## NAA30 N-alpha-acetyltransferase 30, NatC catalytic subunit in Sus scrofa [A0A287AHF2]

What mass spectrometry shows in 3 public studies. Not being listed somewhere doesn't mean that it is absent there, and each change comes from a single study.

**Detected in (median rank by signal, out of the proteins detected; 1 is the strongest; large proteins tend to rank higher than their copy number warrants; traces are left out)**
pancreatic ductal organoids: no. 4400 of 8300 (1 study)
pituitary gland: no. 4200 of 6400 (1 study)
pancreas: no. 4600 of 6900 (1 study)